Serum metabolites of tamoxifen-treated wild-type mice, positive-ion LC-MS

Blood was collected by cardiac puncture from adult wild-type littermates carrying only the Scgb1a1-CreER transgene, given tamoxifen six or twelve weeks earlier, and serum was separated. They are the controls in a study of a mouse model of lung-cancer cachexia. Metabolites extracted with cold organic solvent were measured by reversed-phase LC-MS in positive ion mode, which favours amino acids, amines and acylcarnitines.

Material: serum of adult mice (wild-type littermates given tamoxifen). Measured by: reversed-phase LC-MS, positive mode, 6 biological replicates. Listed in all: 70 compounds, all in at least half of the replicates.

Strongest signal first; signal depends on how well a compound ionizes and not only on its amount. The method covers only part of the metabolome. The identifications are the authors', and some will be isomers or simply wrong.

{"Rank": 1, "Compound": "Valine", "Seen in": "6/6"}
{"Rank": 2, "Compound": "Creatine", "Seen in": "6/6"}
{"Rank": 3, "Compound": "CAR 2:0", "Seen in": "6/6"}
{"Rank": 4, "Compound": "Carnitine", "Seen in": "6/6"}
{"Rank": 5, "Compound": "Choline", "Seen in": "6/6"}
{"Rank": 6, "Compound": "Leucine", "Seen in": "6/6"}
{"Rank": 7, "Compound": "Phenylalanine", "Seen in": "6/6"}
{"Rank": 8, "Compound": "Arginine", "Seen in": "6/6"}
{"Rank": 9, "Compound": "Proline", "Seen in": "6/6"}
{"Rank": 10, "Compound": "5-Oxoproline", "Seen in": "6/6"}
{"Rank": 11, "Compound": "Tryptophan", "Seen in": "6/6"}
{"Rank": 12, "Compound": "Phosphate", "Seen in": "6/6"}
{"Rank": 13, "Compound": "Methionine", "Seen in": "6/6"}
{"Rank": 14, "Compound": "Taurine", "Seen in": "6/6"}
{"Rank": 15, "Compound": "Tyrosine", "Seen in": "6/6"}
{"Rank": 16, "Compound": "Anthranilic acid", "Seen in": "6/6"}
{"Rank": 17, "Compound": "Histidine", "Seen in": "6/6"}
{"Rank": 18, "Compound": "Creatinine", "Seen in": "6/6"}
{"Rank": 19, "Compound": "Nicotinamide", "Seen in": "6/6"}
{"Rank": 20, "Compound": "Threonine", "Seen in": "6/6"}
{"Rank": 21, "Compound": "Acetylcholine", "Seen in": "6/6"}
{"Rank": 22, "Compound": "Glucosamine", "Seen in": "6/6"}
{"Rank": 23, "Compound": "Indoxyl", "Seen in": "6/6"}
{"Rank": 24, "Compound": "Uracil", "Seen in": "6/6"}
{"Rank": 25, "Compound": "Allantoic acid", "Seen in": "6/6"}
{"Rank": 26, "Compound": "Citrulline", "Seen in": "6/6"}
{"Rank": 27, "Compound": "Serotonin", "Seen in": "6/6"}
{"Rank": 28, "Compound": "Cytosine", "Seen in": "6/6"}
{"Rank": 29, "Compound": "CAR 3:0", "Seen in": "6/6"}
{"Rank": 30, "Compound": "Ornithine", "Seen in": "6/6"}
{"Rank": 31, "Compound": "N-Methylethanolamine phosphate", "Seen in": "6/6"}
{"Rank": 32, "Compound": "Hypoxanthine", "Seen in": "6/6"}
{"Rank": 33, "Compound": "CAR 4:0", "Seen in": "6/6"}
{"Rank": 34, "Compound": "Serine", "Seen in": "6/6"}
{"Rank": 35, "Compound": "Glutathione", "Seen in": "6/6"}
{"Rank": 36, "Compound": "gamma-Glutamylglutamine", "Seen in": "6/6"}
{"Rank": 37, "Compound": "Xanthine", "Seen in": "6/6"}
{"Rank": 38, "Compound": "N-Acetylornithine", "Seen in": "6/6"}
{"Rank": 39, "Compound": "CAR 4:0;OH", "Seen in": "6/6"}
{"Rank": 40, "Compound": "5,6-Dihydrouracil", "Seen in": "6/6"}
{"Rank": 41, "Compound": "trans-4-Hydroxyproline", "Seen in": "6/6"}
{"Rank": 42, "Compound": "Asparagine", "Seen in": "6/6"}
{"Rank": 43, "Compound": "CAR 6:0", "Seen in": "6/6"}
{"Rank": 44, "Compound": "Allantoin", "Seen in": "6/6"}
{"Rank": 45, "Compound": "5-Hydroxyisouric acid", "Seen in": "6/6"}
{"Rank": 46, "Compound": "5,6-Dihydrothymine", "Seen in": "6/6"}
{"Rank": 47, "Compound": "S1P", "Seen in": "6/6"}
{"Rank": 48, "Compound": "Aspartic acid", "Seen in": "6/6"}
{"Rank": 49, "Compound": "gamma-Glutamylalanine", "Seen in": "6/6"}
{"Rank": 50, "Compound": "Guanine", "Seen in": "6/6"}
{"Rank": 51, "Compound": "Methionine sulfoxide", "Seen in": "6/6"}
{"Rank": 52, "Compound": "Thymine", "Seen in": "6/6"}
{"Rank": 53, "Compound": "5-Hydroxyindoleacetic acid", "Seen in": "6/6"}
{"Rank": 54, "Compound": "Homocarnosine", "Seen in": "6/6"}
{"Rank": 55, "Compound": "6-Hydroxykynurenic acid", "Seen in": "6/6"}
{"Rank": 56, "Compound": "Guanidoacetic acid", "Seen in": "6/6"}
{"Rank": 57, "Compound": "CAR 5:0;OH", "Seen in": "6/6"}
{"Rank": 58, "Compound": "Phosphocreatine", "Seen in": "6/6"}
{"Rank": 59, "Compound": "Spermidine", "Seen in": "6/6"}
{"Rank": 60, "Compound": "CAR 8:0", "Seen in": "6/6"}
{"Rank": 61, "Compound": "CAR 8:1", "Seen in": "6/6"}
{"Rank": 62, "Compound": "4-Acetamidobutanoic acid", "Seen in": "6/6"}
{"Rank": 63, "Compound": "Cysteinylglycine", "Seen in": "6/6"}
{"Rank": 64, "Compound": "2-Oxoarginine", "Seen in": "6/6"}
{"Rank": 65, "Compound": "Dopamine", "Seen in": "6/6"}
{"Rank": 66, "Compound": "Carnosine", "Seen in": "6/6"}
{"Rank": 67, "Compound": "CAR 4:0;DC", "Seen in": "6/6"}
{"Rank": 68, "Compound": "Phosphoethanolamine", "Seen in": "6/6"}
{"Rank": 69, "Compound": "Spermine", "Seen in": "6/6"}
{"Rank": 70, "Compound": "2-Oxoglutaramic acid", "Seen in": "5/6"}

Branched-chain and aromatic amino acids, creatine, carnitine, acetylcarnitine and choline lead the list, as typical of serum. Acetylcarnitine far outranks the other acylcarnitines. Ectoine is a bacterial osmolyte and probably comes from chow or gut microbes.